## ERGIC1 – Endoplasmic reticulum-golgi intermediate compartment 1 in Canis lupus

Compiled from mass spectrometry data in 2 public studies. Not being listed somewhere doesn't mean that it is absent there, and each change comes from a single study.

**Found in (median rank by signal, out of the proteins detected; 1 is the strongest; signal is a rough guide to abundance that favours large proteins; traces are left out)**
- endothelial colony-forming cells; no. 1100 of 7200 (1 study)

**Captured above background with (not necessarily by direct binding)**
- anti-GFP pull-downs from MDCK-C7 cells expressing tagged human claudins or GFP; claudin 12 pull-down vs GFP alone: 2.4-fold (n=4)
- anti-GFP pull-downs from MDCK-C7 cells expressing tagged human claudins or GFP; claudin 14 pull-down vs GFP alone: 2.4-fold (n=4)
- anti-GFP pull-downs from MDCK-C7 cells expressing tagged human claudins or GFP; claudin 15 pull-down vs GFP alone: 2.8-fold (n=4)
- anti-GFP pull-downs from MDCK-C7 cells expressing tagged human claudins or GFP; claudin 18.1 pull-down vs GFP alone: 3-fold (n=4); this study has 3 more such comparisons